rhp23 (UV excision repair protein rhp23) in Schizosaccharomyces pombe [O74803]

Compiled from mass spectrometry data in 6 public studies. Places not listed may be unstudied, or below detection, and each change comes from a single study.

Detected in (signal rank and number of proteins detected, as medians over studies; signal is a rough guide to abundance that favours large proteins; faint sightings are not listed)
cultured cells — no. 540 of 1800 (4 studies, 210 to 680)

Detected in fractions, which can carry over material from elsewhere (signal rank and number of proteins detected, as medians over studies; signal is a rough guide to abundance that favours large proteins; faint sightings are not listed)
cultured cells, culture medium — no. 87 of 2800 (1 study)

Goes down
Schizosaccharomyces pombe whole-cell lysates; phosphate-free medium for 8 h vs before starvation: 1.5x
Schizosaccharomyces pombe whole-cell lysates; phosphate-free medium for 12 h vs before starvation: 1.6x
Schizosaccharomyces pombe whole-cell lysates; phosphate-free medium for 24 h vs before starvation: 1.8x
culture medium of Schizosaccharomyces pombe cells grown in defined synthetic medium for 12 h; phosphate starvation for 12 h vs phosphate-replete medium: 2.7x (n=3)